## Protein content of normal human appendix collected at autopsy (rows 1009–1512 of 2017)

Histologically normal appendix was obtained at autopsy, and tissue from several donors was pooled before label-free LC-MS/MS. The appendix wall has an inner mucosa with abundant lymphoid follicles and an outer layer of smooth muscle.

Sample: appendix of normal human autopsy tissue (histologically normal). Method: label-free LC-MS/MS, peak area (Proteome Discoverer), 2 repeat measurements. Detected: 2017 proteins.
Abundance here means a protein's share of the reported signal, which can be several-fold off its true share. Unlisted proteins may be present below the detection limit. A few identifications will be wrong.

Gene	Protein name	Share (ppm)
HEBP2	Heme-binding protein 2	34
NDUFS8	NADH dehydrogenase [ubiquinone] iron-sulfur protein 8, mitochondrial	34
LMAN2	Vesicular integral-membrane protein VIP36	34
HNRNPH3	Heterogeneous nuclear ribonucleoprotein H3	34
ETHE1	Persulfide dioxygenase ETHE1, mitochondrial	34
RPL38	Large ribosomal subunit protein eL38	34
C1QBP	Complement component 1 Q subcomponent-binding protein, mitochondrial	34
ELOB	Elongin-B	34
MRC1	Macrophage mannose receptor 1	34
CPNE1	Copine-1	34
PAFAH1B1	Platelet-activating factor acetylhydrolase IB subunit beta	34
F11R	Junctional adhesion molecule A	34
PSMD3	26S proteasome non-ATPase regulatory subunit 3	33
EPB41L2	Band 4.1-like protein 2	33
COX5A	Cytochrome c oxidase subunit 5A, mitochondrial	33
LYPLA1	Acyl-protein thioesterase 1	33
INPP4B	Inositol polyphosphate 4-phosphatase type II	33
KTN1	Kinectin	33
OTUB1	Ubiquitin thioesterase OTUB1	33
OLFML1	Olfactomedin-like protein 1	33
PLPBP	Pyridoxal phosphate homeostasis protein	33
PABPC1L2A	Polyadenylate-binding protein 1-like 2	33
UBAP2L	Ubiquitin-associated protein 2-like	33
ARHGAP45	Rho GTPase-activating protein 45	33
FLOT1	Flotillin-1	33
PPP2R2A	Serine/threonine-protein phosphatase 2A 55 kDa regulatory subunit B alpha isoform	33
PPP2R2D	Serine/threonine-protein phosphatase 2A 55 kDa regulatory subunit B delta isoform	33
ITGB2	Integrin beta-2	33
NIPSNAP2	Protein NipSnap homolog 2	32
PSMA4	Proteasome subunit alpha type-4	32
MFGE8	Lactadherin	32
SND1	Staphylococcal nuclease domain-containing protein 1	32
TMX4	Thioredoxin-related transmembrane protein 4	32
TRIM21	E3 ubiquitin-protein ligase TRIM21	32
DDB1	DNA damage-binding protein 1	32
LRPPRC	Leucine-rich PPR motif-containing protein, mitochondrial	32
FAHD1	Oxaloacetate tautomerase FAHD1, mitochondrial	32
KBTBD6	Kelch repeat and BTB domain-containing protein 6	32
UBA2	SUMO-activating enzyme subunit 2	32
HCK	Tyrosine-protein kinase HCK	32
FYN	Tyrosine-protein kinase Fyn	32
LYN	Tyrosine-protein kinase Lyn	32
LRG1	Leucine-rich alpha-2-glycoprotein	31
AIFM1	Apoptosis-inducing factor 1, mitochondrial	31
DDOST	Dolichyl-diphosphooligosaccharide--protein glycosyltransferase 48 kDa subunit	31
RAD23B	UV excision repair protein RAD23 homolog B	31
ATP4A	Potassium-transporting ATPase alpha chain 1	31
NCAM1	Neural cell adhesion molecule 1	31
BCAM	Basal cell adhesion molecule	31
LHPP	Phospholysine phosphohistidine inorganic pyrophosphate phosphatase	31
KRT20	Keratin, type I cytoskeletal 20	31
HSD17B4	Peroxisomal multifunctional enzyme type 2	31
CSNK2A2	Casein kinase II subunit alpha'	31
ACADM	Medium-chain specific acyl-CoA dehydrogenase, mitochondrial	31
PGLYRP2	N-acetylmuramoyl-L-alanine amidase	31
PPP5C	Serine/threonine-protein phosphatase 5	31
ARL8A	ADP-ribosylation factor-like protein 8A	30
ARL8B	ADP-ribosylation factor-like protein 8B	30
PDGFRB	Platelet-derived growth factor receptor beta	30
MARCKS	Myristoylated alanine-rich C-kinase substrate	30
SPACA9	Sperm acrosome-associated protein 9	30
PNP	Purine nucleoside phosphorylase	30
CCT4	T-complex protein 1 subunit delta	30
RALYL	RNA-binding Raly-like protein	30
UQCRH	Cytochrome b-c1 complex subunit 6, mitochondrial	30
H1-5	Histone H1.5	30
CORO1A	Coronin-1A	30
MAP1B	Microtubule-associated protein 1B	30
AKR1C4	Aldo-keto reductase family 1 member C4	30
AKR1C3	Aldo-keto reductase family 1 member C3	30
AKR1C1	Aldo-keto reductase family 1 member C1	30
DGLUCY	D-glutamate cyclase, mitochondrial	30
PSMD2	26S proteasome non-ATPase regulatory subunit 2	30
NADK2	NAD kinase 2, mitochondrial	29
RPE	Ribulose-phosphate 3-epimerase	29
S100A10	Protein S100-A10	29
FSCN1	Fascin	29
HDHD2	Haloacid dehalogenase-like hydrolase domain-containing protein 2	29
EPCAM	Epithelial cell adhesion molecule	29
RAB2A	Ras-related protein Rab-2A	29
GSS	Glutathione synthetase	29
CNTN1	Contactin-1	29
AMBP	Protein AMBP	29
RPL17	Large ribosomal subunit protein uL22	29
TNPO1	Transportin-1	29
DDX1	ATP-dependent RNA helicase DDX1	29
RPSA	Small ribosomal subunit protein uS2	29
RUVBL1	RuvB-like 1	29
NNT	NAD(P) transhydrogenase, mitochondrial	29
PLEKHO2	Pleckstrin homology domain-containing family O member 2	28
RPL7A	Large ribosomal subunit protein eL8	28
LRRC59	Leucine-rich repeat-containing protein 59	28
DDX3Y	ATP-dependent RNA helicase DDX3Y	28
SPCS2	Signal peptidase complex subunit 2	28
MTPN	Myotrophin	28
ETFB	Electron transfer flavoprotein subunit beta	28
ARMT1	Damage-control phosphatase ARMT1	28
UGT2B17	UDP-glucuronosyltransferase 2B17	28
HAGH	Hydroxyacylglutathione hydrolase, mitochondrial	28
CTNND1	Catenin delta-1	28
CORO7	Coronin-7	27
SLC2A1	Solute carrier family 2, facilitated glucose transporter member 1	27
HIBADH	3-hydroxyisobutyrate dehydrogenase, mitochondrial	27
MACROD1	ADP-ribose glycohydrolase MACROD1	27
S100A13	Protein S100-A13	27
PTMS	Parathymosin	27
YES1	Tyrosine-protein kinase Yes	27
CAMK1	Calcium/calmodulin-dependent protein kinase type 1	27
CD163	Scavenger receptor cysteine-rich type 1 protein M130	27
NPC2	NPC intracellular cholesterol transporter 2	27
EIF4G2	Eukaryotic translation initiation factor 4 gamma 2	27
CRYZ	Quinone oxidoreductase	27
AIMP2	Aminoacyl tRNA synthase complex-interacting multifunctional protein 2	27
FERMT3	Fermitin family homolog 3	27
NME3	Nucleoside diphosphate kinase 3	26
VPS35	Vacuolar protein sorting-associated protein 35	26
HNRNPA3	Heterogeneous nuclear ribonucleoprotein A3	26
PABPC1	Polyadenylate-binding protein 1	26
NANS	N-acetylneuraminate-9-phosphate synthase	26
NDUFA13	NADH dehydrogenase [ubiquinone] 1 alpha subcomplex subunit 13	26
APOE	Apolipoprotein E	26
PPP2R1B	Serine/threonine-protein phosphatase 2A 65 kDa regulatory subunit A beta isoform	26
XPNPEP1	Xaa-Pro aminopeptidase 1	26
CDH17	Cadherin-17	26
NIT2	Omega-amidase NIT2	26
CAB39L	Calcium-binding protein 39-like	26
PCBD1	Pterin-4-alpha-carbinolamine dehydratase	25
HSPH1	Heat shock protein 105 kDa	25
TWF1	Twinfilin-1	25
EFEMP1	EGF-containing fibulin-like extracellular matrix protein 1	25
CASP6	Caspase-6	25
HEXB	Beta-hexosaminidase subunit beta	25
ARF6	ADP-ribosylation factor 6	25
IGLV1-47	Immunoglobulin lambda variable 1-47	25
GNAQ	Guanine nucleotide-binding protein G(q) subunit alpha	25
GART	Trifunctional purine biosynthetic protein adenosine-3	25
DHRS7	Dehydrogenase/reductase SDR family member 7	24
U2AF2	Splicing factor U2AF 65 kDa subunit	24
ERGIC1	Endoplasmic reticulum-Golgi intermediate compartment protein 1	24
ILF3	Interleukin enhancer-binding factor 3	24
SF3B1	Splicing factor 3B subunit 1	24
COPA	Coatomer subunit alpha	24
ENDOD1	Endonuclease domain-containing 1 protein	24
GPD2	Glycerol-3-phosphate dehydrogenase, mitochondrial	24
AP1B1	AP-1 complex subunit beta-1	24
FLII	Protein flightless-1 homolog	24
COPS6	COP9 signalosome complex subunit 6	24
PSMC6	26S proteasome regulatory subunit 10B	24
MYO10	Unconventional myosin-X	24
ANKFY1	Rabankyrin-5	24
PREP	Prolyl endopeptidase	24
DDAH1	N(G),N(G)-dimethylarginine dimethylaminohydrolase 1	24
SH3GL1	Endophilin-A2	24
IMPA1	Inositol monophosphatase 1	23
NHERF1	Na(+)/H(+) exchange regulatory cofactor NHE-RF1	23
EFHD2	EF-hand domain-containing protein D2	23
GGT5	Glutathione hydrolase 5 proenzyme	23
PGD	6-phosphogluconate dehydrogenase, decarboxylating	23
SERPINA6	Corticosteroid-binding globulin	23
MANF	Mesencephalic astrocyte-derived neurotrophic factor	23
SHMT1	Serine hydroxymethyltransferase, cytosolic	23
NIPSNAP1	Protein NipSnap homolog 1	23
RPL21	Large ribosomal subunit protein eL21	23
KARS1	Lysine--tRNA ligase	23
PBDC1	Protein PBDC1	23
LSM8	U6 snRNA-associated Sm-like protein LSm8	23
SNX9	Sorting nexin-9	23
RPS7	Small ribosomal subunit protein eS7	23
TPP1	Tripeptidyl-peptidase 1	23
RAP2A	Ras-related protein Rap-2a	23
RAP2B	Ras-related protein Rap-2b	23
FKBP11	Peptidyl-prolyl cis-trans isomerase FKBP11	23
BPNT1	3'(2'),5'-bisphosphate nucleotidase 1	23
L1CAM	Neural cell adhesion molecule L1	23
PTGIS	Prostacyclin synthase	23
MYO1D	Unconventional myosin-Id	23
PSMD5	26S proteasome non-ATPase regulatory subunit 5	23
MAPK3	Mitogen-activated protein kinase 3	23
USP14	Ubiquitin carboxyl-terminal hydrolase 14	22
RAB2B	Ras-related protein Rab-2B	22
FKBP2	Peptidyl-prolyl cis-trans isomerase FKBP2	22
PEPD	Xaa-Pro dipeptidase	22
PDLIM1	PDZ and LIM domain protein 1	22
CYCS	Cytochrome c	22
ACTR3	Actin-related protein 3	22
PSMD13	26S proteasome non-ATPase regulatory subunit 13	22
SUN2	SUN domain-containing protein 2	22
VAPA	Vesicle-associated membrane protein-associated protein A	22
CPT1A	Carnitine O-palmitoyltransferase 1, liver isoform	22
ATP5MK	ATP synthase F(0) complex subunit k, mitochondrial	22
PSMC5	26S proteasome regulatory subunit 8	22
NXN	Nucleoredoxin	22
PON1	Serum paraoxonase/arylesterase 1	22
MTARC2	Mitochondrial amidoxime reducing component 2	22
EIF3C	Eukaryotic translation initiation factor 3 subunit C	22
HLA-B	HLA class I histocompatibility antigen, B alpha chain	22
CAB39	Calcium-binding protein 39	22
EIF3E	Eukaryotic translation initiation factor 3 subunit E	22
AGO1	Protein argonaute-1	22
AGO3	Protein argonaute-3	22
AGO4	Protein argonaute-4	22
AGO2	Protein argonaute-2	22
CAPN2	Calpain-2 catalytic subunit	22
DCTN2	Dynactin subunit 2	22
MAPK1	Mitogen-activated protein kinase 1	22
PHPT1	14 kDa phosphohistidine phosphatase	22
VARS1	Valine--tRNA ligase	22
PSMB6	Proteasome subunit beta type-6	21
MRC2	C-type mannose receptor 2	21
VIL1	Villin-1	21
OLA1	Obg-like ATPase 1	21
ERP44	Endoplasmic reticulum resident protein 44	21
FN3KRP	Ketosamine-3-kinase	21
AP3M1	AP-3 complex subunit mu-1	21
RPL36AL	Ribosomal protein eL42-like	21
HSD17B10	3-hydroxyacyl-CoA dehydrogenase type-2	21
PAFAH1B2	Platelet-activating factor acetylhydrolase IB subunit alpha2	21
BST1	ADP-ribosyl cyclase/cyclic ADP-ribose hydrolase 2	21
SLC25A40	Mitochondrial glutathione transporter SLC25A40	21
IMMT	MICOS complex subunit MIC60	21
FGFR4	Fibroblast growth factor receptor 4	21
FGFR3	Fibroblast growth factor receptor 3	21
CDK18	Cyclin-dependent kinase 18	21
LCK	Tyrosine-protein kinase Lck	21
CDK17	Cyclin-dependent kinase 17	21
FGR	Tyrosine-protein kinase Fgr	21
CDK15	Cyclin-dependent kinase 15	21
CDK2	Cyclin-dependent kinase 2	21
CDK4	Cyclin-dependent kinase 4	21
CDK14	Cyclin-dependent kinase 14	21
CDK6	Cyclin-dependent kinase 6	21
CDK1	Cyclin-dependent kinase 1	21
CDK9	Cyclin-dependent kinase 9	21
CCAR2	Cell cycle and apoptosis regulator protein 2	21
LDHAL6B	L-lactate dehydrogenase A-like 6B	21
SERPINF1	Pigment epithelium-derived factor	21
SRC	Proto-oncogene tyrosine-protein kinase Src	21
WFS1	Wolframin	21
NAP1L1	Nucleosome assembly protein 1-like 1	21
COPG2	Coatomer subunit gamma-2	21
PARP1	Poly [ADP-ribose] polymerase 1	21
MCCC1	Methylcrotonoyl-CoA carboxylase subunit alpha, mitochondrial	21
CTSC	Dipeptidyl peptidase 1	21
SPTBN2	Spectrin beta chain, non-erythrocytic 2	21
ARPC1A	Actin-related protein 2/3 complex subunit 1A	21
PFDN5	Prefoldin subunit 5	20
COX7A1	Cytochrome c oxidase subunit 7A1, mitochondrial	20
HSPA4	Heat shock 70 kDa protein 4	20
ASAH1	Acid ceramidase	20
FARSA	Phenylalanine--tRNA ligase alpha subunit	20
PECAM1	Platelet endothelial cell adhesion molecule	20
GFPT1	Glutamine--fructose-6-phosphate aminotransferase [isomerizing] 1	20
ANO6	Anoctamin-6	20
TTR	Transthyretin	20
NDUFS3	NADH dehydrogenase [ubiquinone] iron-sulfur protein 3, mitochondrial	20
UFL1	E3 UFM1-protein ligase 1	20
BAG3	BAG family molecular chaperone regulator 3	20
KCNMA1	Calcium-activated potassium channel subunit alpha-1	20
ITSN2	Intersectin-2	20
TRAPPC9	Trafficking protein particle complex subunit 9	20
STAT6	Signal transducer and activator of transcription 6	20
TARS1	Threonine--tRNA ligase 1, cytoplasmic	20
TM9SF2	Transmembrane 9 superfamily member 2	19
ITGAM	Integrin alpha-M	19
UBE2M	NEDD8-conjugating enzyme Ubc12	19
NDE1	Nuclear distribution protein nudE homolog 1	19
NDEL1	Nuclear distribution protein nudE-like 1	19
DBI	Acyl-CoA-binding protein	19
BTF3	Transcription factor BTF3	19
PTGR1	Prostaglandin reductase 1	19
NES	Nestin	19
PLVAP	Plasmalemma vesicle-associated protein	19
HDAC1	Histone deacetylase 1	19
HDAC2	Histone deacetylase 2	19
ESRP1	Epithelial splicing regulatory protein 1	19
ESRP2	Epithelial splicing regulatory protein 2	19
PSMB4	Proteasome subunit beta type-4	19
CACNA2D1	Voltage-dependent calcium channel subunit alpha-2/delta-1	19
ACOT1	Acyl-coenzyme A thioesterase 1	19
S100A8	Protein S100-A8	19
GUCY1B1	Guanylate cyclase soluble subunit beta-1	19
ATP1B3	Sodium/potassium-transporting ATPase subunit beta-3	19
NPEPL1	Probable aminopeptidase NPEPL1	19
RALY	RNA-binding protein Raly	19
RTCB	RNA-splicing ligase RtcB homolog	19
NOP58	Nucleolar protein 58	19
LMAN1	Protein ERGIC-53	19
ANP32A	Acidic leucine-rich nuclear phosphoprotein 32 family member A	19
NDUFA8	NADH dehydrogenase [ubiquinone] 1 alpha subcomplex subunit 8	19
AARS1	Alanine--tRNA ligase, cytoplasmic	19
PROCR	Endothelial protein C receptor	19
TOMM70	Mitochondrial import receptor subunit TOM70	19
DYNC1LI2	Cytoplasmic dynein 1 light intermediate chain 2	19
ARL3	ADP-ribosylation factor-like protein 3	19
PEA15	Astrocytic phosphoprotein PEA-15	18
DDX25	ATP-dependent RNA helicase DDX25	18
ITGB3	Integrin beta-3	18
C5	Complement C5	18
TPPP3	Tubulin polymerization-promoting protein family member 3	18
IPO5	Importin-5	18
FOLR2	Folate receptor beta	18
OXCT1	Succinyl-CoA:3-ketoacid coenzyme A transferase 1, mitochondrial	18
VASP	Vasodilator-stimulated phosphoprotein	18
THBS4	Thrombospondin-4	18
IGHV4-59	Immunoglobulin heavy variable 4-59	18
IGHV4-4	Immunoglobulin heavy variable 4-4	18
NSFL1C	NSFL1 cofactor p47	18
CUTA	Protein CutA	18
EXOC5	Exocyst complex component 5	18
LSM2	U6 snRNA-associated Sm-like protein LSm2	18
AKT1	RAC-alpha serine/threonine-protein kinase	18
ENPEP	Glutamyl aminopeptidase	18
LONP1	Lon protease homolog, mitochondrial	18
MTMR6	Phosphatidylinositol-3,5-bisphosphate 3-phosphatase MTMR6	18
ALDH3A2	Aldehyde dehydrogenase family 3 member A2	18
PSMD11	26S proteasome non-ATPase regulatory subunit 11	17
NRAS	GTPase NRas	17
PRSS3	Trypsin-3	17
CLIP1	CAP-Gly domain-containing linker protein 1	17
EPHX2	Bifunctional epoxide hydrolase 2	17
PML	Protein PML	17
IARS2	Isoleucine--tRNA ligase, mitochondrial	17
PCCB	Propionyl-CoA carboxylase beta chain, mitochondrial	17
STAT5B	Signal transducer and activator of transcription 5B	17
ABCD1	ATP-binding cassette sub-family D member 1	17
GNG2	Guanine nucleotide-binding protein G(I)/G(S)/G(O) subunit gamma-2	17
CTSS	Cathepsin S	17
DOCK2	Dedicator of cytokinesis protein 2	17
JUP	Junction plakoglobin	17
RPS20	Small ribosomal subunit protein uS10	17
ACP1	Low molecular weight phosphotyrosine protein phosphatase	17
SERPINC1	Antithrombin-III	17
RMDN3	Regulator of microtubule dynamics protein 3	17
CDK5	Cyclin-dependent kinase 5	17
ME2	NAD-dependent malic enzyme, mitochondrial	17
CFHR5	Complement factor H-related protein 5	17
ITGA6	Integrin alpha-6	17
ABHD14B	Putative protein-lysine deacylase ABHD14B	17
HKDC1	Hexokinase HKDC1	17
SEC13	Protein SEC13 homolog	17
RRBP1	Ribosome-binding protein 1	17
PA2G4	Proliferation-associated protein 2G4	17
RPS27L	Ribosomal protein eS27-like	17
RPS27	Small ribosomal subunit protein eS27	17
ABCF1	ATP-binding cassette sub-family F member 1	17
CAPRIN1	Caprin-1	17
SYNJ2BP	Synaptojanin-2-binding protein	16
MAP1S	Microtubule-associated protein 1S	16
GNS	N-acetylglucosamine-6-sulfatase	16
ACOT9	Acyl-coenzyme A thioesterase 9, mitochondrial	16
IGKV1-12	Immunoglobulin kappa variable 1-12	16
IGKV1D-39	Immunoglobulin kappa variable 1D-39	16
IGKV1-6	Immunoglobulin kappa variable 1-6	16
GSTK1	Glutathione S-transferase kappa 1	16
CNOT1	CCR4-NOT transcription complex subunit 1	16
STAB1	Stabilin-1	16
HLA-DQA2	HLA class II histocompatibility antigen, DQ alpha 2 chain	16
IGKV1-5	Immunoglobulin kappa variable 1-5	16
MTDH	Protein LYRIC	16
AIP	AH receptor-interacting protein	16
ABRACL	Costars family protein ABRACL	16
GCN1	Stalled ribosome sensor GCN1	16
GPS1	COP9 signalosome complex subunit 1	16
GPC4	Glypican-4	16
SCARB2	Lysosome membrane protein 2	16
IPO7	Importin-7	16
LSM3	U6 snRNA-associated Sm-like protein LSm3	16
ARCN1	Coatomer subunit delta	16
HLA-DRA	HLA class II histocompatibility antigen, DR alpha chain	16
ATL2	Atlastin-2	15
COMT	Catechol O-methyltransferase	15
CLEC3B	Tetranectin	15
AK2	Adenylate kinase 2, mitochondrial	15
TBCB	Tubulin-folding cofactor B	15
LAMTOR5	Ragulator complex protein LAMTOR5	15
NDUFS6	NADH dehydrogenase [ubiquinone] iron-sulfur protein 6, mitochondrial	15
ALDH1A2	Retinal dehydrogenase 2	15
GTF2I	General transcription factor II-I	15
GPX1	Glutathione peroxidase 1	15
FBLN5	Fibulin-5	15
COPS3	COP9 signalosome complex subunit 3	15
APOL2	Apolipoprotein L2	15
GLG1	Golgi apparatus protein 1	15
SUGT1	Protein SGT1 homolog	15
RTRAF	RNA transcription, translation and transport factor protein	15
MNS1	Meiosis-specific nuclear structural protein 1	15
MATR3	Matrin-3	15
APOO	MICOS complex subunit MIC26	15
BDH2	Dehydrogenase/reductase SDR family member 6	15
CSE1L	Exportin-2	15
H1-10	Histone H1.10	15
PSMC2	26S proteasome regulatory subunit 7	15
DUOX1	Dual oxidase 1	15
RPL3	Large ribosomal subunit protein uL3	15
ITLN1	Intelectin-1	15
CRAT	Carnitine O-acetyltransferase	15
HRAS	GTPase HRas	15
KRT222	Keratin-like protein KRT222	15
KRT13	Keratin, type I cytoskeletal 13	15
BLVRB	Flavin reductase (NADPH)	14
SF3B3	Splicing factor 3B subunit 3	14
CAMK1D	Calcium/calmodulin-dependent protein kinase type 1D	14
CSK	Tyrosine-protein kinase CSK	14
RPS23	Small ribosomal subunit protein uS12	14
ARPC3	Actin-related protein 2/3 complex subunit 3	14
KPNA3	Importin subunit alpha-4	14
GNG12	Guanine nucleotide-binding protein G(I)/G(S)/G(O) subunit gamma-12	14
ACSL3	Fatty acid CoA ligase Acsl3	14
FAM114A1	Protein NOXP20	14
PPA1	Inorganic pyrophosphatase	14
HEBP1	Heme-binding protein 1	14
KLC4	Kinesin light chain 4	14
CCT6B	T-complex protein 1 subunit zeta-2	14
TPR	Nucleoprotein TPR	14
TMEM33	Transmembrane protein 33	14
NT5DC3	5'-nucleotidase domain-containing protein 3	14
DCLK1	Serine/threonine-protein kinase DCLK1	14
ROCK2	Rho-associated protein kinase 2	14
EIF3G	Eukaryotic translation initiation factor 3 subunit G	14
PCNA	Proliferating cell nuclear antigen	14
CTNNAL1	Alpha-catulin	14
RPS6KA3	Ribosomal protein S6 kinase alpha-3	14
CTNNB1	Catenin beta-1	14
SEC61A1	Protein transport protein Sec61 subunit alpha isoform 1	14
UTRN	Utrophin	14
MAT2B	Methionine adenosyltransferase 2 subunit beta	14
ALDH3B1	Aldehyde dehydrogenase family 3 member B1	14
ALDH3A1	Aldehyde dehydrogenase, dimeric NADP-preferring	14
NUDT5	ADP-sugar pyrophosphatase	14
PFKM	ATP-dependent 6-phosphofructokinase, muscle type	14
DNM1L	Dynamin-1-like protein	14
CHP1	Calcineurin B homologous protein 1	14
AP3B1	AP-3 complex subunit beta-1	14
TOLLIP	Toll-interacting protein	14
OLFM4	Olfactomedin-4	13
RANBP1	Ran-specific GTPase-activating protein	13
PLSCR4	Phospholipid scramblase 4	13
TFF3	Trefoil factor 3	13
ADD3	Gamma-adducin	13
RPL15	Large ribosomal subunit protein eL15	13
SNRPF	Small nuclear ribonucleoprotein F	13
HSD17B11	Estradiol 17-beta-dehydrogenase 11	13
SUN1	SUN domain-containing protein 1	13
FUCA1	Tissue alpha-L-fucosidase	13
SNRPD1	Small nuclear ribonucleoprotein Sm D1	13
IST1	IST1 homolog	13
CTNNA1	Catenin alpha-1	13
DDX6	Probable ATP-dependent RNA helicase DDX6	13
C6	Complement component C6	13
ICAM1	Intercellular adhesion molecule 1	13
SPR	Sepiapterin reductase	13
PACSIN3	Protein kinase C and casein kinase substrate in neurons protein 3	13
RPS26	Small ribosomal subunit protein eS26	13
CMPK1	UMP-CMP kinase	13
COX20	Cytochrome c oxidase assembly protein COX20, mitochondrial	13
LAMP2	Lysosome-associated membrane glycoprotein 2	13
AP3M2	AP-3 complex subunit mu-2	13
PSMD1	26S proteasome non-ATPase regulatory subunit 1	13
IPO8	Importin-8	13
ADGRE5	Adhesion G protein-coupled receptor E5	13
GET3	ATPase GET3	13
DTNA	Dystrobrevin alpha	13
CAVIN3	Caveolae-associated protein 3	13
VWF	von Willebrand factor	13
NUDT3	Diphosphoinositol polyphosphate phosphohydrolase 1	13
SCP2	Sterol carrier protein 2	13
AZU1	Azurocidin	13
ILVBL	2-hydroxyacyl-CoA lyase 2	13
VKORC1L1	Vitamin K epoxide reductase complex subunit 1-like protein 1	12
CD5L	CD5 antigen-like	12
RAB38	Ras-related protein Rab-38	12
RAB29	Ras-related protein Rab-7L1	12
RAB32	Ras-related protein Rab-32	12
AK3	GTP:AMP phosphotransferase AK3, mitochondrial	12
CELA2A	Chymotrypsin-like elastase family member 2A	12
SCGN	Secretagogin	12
SUB1	Activated RNA polymerase II transcriptional coactivator p15	12
CHMP4B	Charged multivesicular body protein 4b	12
KDSR	3-ketodihydrosphingosine reductase	12
SCPEP1	Retinoid-inducible serine carboxypeptidase	12
ADAM10	Disintegrin and metalloproteinase domain-containing protein 10	12
AKR1B10	Aldo-keto reductase family 1 member B10	12
ATXN10	Ataxin-10	12
CFHR1	Complement factor H-related protein 1	12
PPP1R7	Protein phosphatase 1 regulatory subunit 7	12
RBM39	RNA-binding protein 39	12
SEC24D	Protein transport protein Sec24D	12
PDCD4	Programmed cell death protein 4	12
RPS17	Small ribosomal subunit protein eS17	12
SNX1	Sorting nexin-1	12
SNX2	Sorting nexin-2	12
HNRNPUL2	Heterogeneous nuclear ribonucleoprotein U-like protein 2	12
VBP1	Prefoldin subunit 3	12
ADISSP	Adipose-secreted signaling protein	12
BCAT2	Branched-chain-amino-acid aminotransferase, mitochondrial	12
TMED5	Transmembrane emp24 domain-containing protein 5	12
ACLY	ATP-citrate synthase	12
GRB2	Growth factor receptor-bound protein 2	12
MYDGF	Myeloid-derived growth factor	12
SUMF2	Inactive C-alpha-formylglycine-generating enzyme 2	12
PBXIP1	Pre-B-cell leukemia transcription factor-interacting protein 1	12
RNASET2	Ribonuclease T2	12
IARS1	Isoleucine--tRNA ligase, cytoplasmic	12
LAMA2	Laminin subunit alpha-2	11